**Dupuytren's cord versus normal palmar fascia: tissue proteome of human explants**

Cords dissected from Dupuytren's disease tissue were compared with normal palmar fascia from carpal tunnel surgery patients. Both were cultured briefly as explants and extracted with guanidine hydrochloride for label-free mass spectrometry. Dupuytren's cords are dense, collagen-rich bands that contract the fingers into flexion.

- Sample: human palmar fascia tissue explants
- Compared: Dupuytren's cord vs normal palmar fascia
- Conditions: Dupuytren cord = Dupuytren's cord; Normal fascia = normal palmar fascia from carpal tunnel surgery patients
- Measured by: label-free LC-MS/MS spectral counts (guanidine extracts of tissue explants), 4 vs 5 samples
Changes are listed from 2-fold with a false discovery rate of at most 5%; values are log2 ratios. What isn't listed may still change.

Of 444 proteins tested, 4 were higher and 6 lower in “Dupuytren cord” than in “Normal fascia”.

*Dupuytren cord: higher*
Gene	Description	Log2 ratio	Same direction in
POSTN	Periostin	+4.8	4/4
COL14A1	Collagen alpha-1(XIV) chain	+4.2	4/4
FLNA	Filamin-A	+2.8	4/4
COL3A1	Collagen alpha-1(III) chain	+1.5	4/4

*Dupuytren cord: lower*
Gene name	Protein name	Log2 ratio	Same direction in
MYOC	Myocilin	-4.4	4/4
VTN	Vitronectin	-3.0	4/4
CILP	Cartilage intermediate layer protein 1	-2.8	4/4
CLU	Clusterin	-2.5	4/4
AMBP	Protein AMBP	-1.5	4/4

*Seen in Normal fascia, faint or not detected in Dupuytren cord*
Gene	Protein	Replicates detected
PRG4	Proteoglycan 4	5/5

Periostin, collagen XIV and collagen III are higher in cord, which matches matrix remodelling and the known rise of periostin in Dupuytren's disease. Proteins lower in cord include CILP, myocilin, lubricin (PRG4), and the plasma-derived vitronectin and AMBP. The normal tissue comes from carpal tunnel surgery, so anatomical site differs between the groups.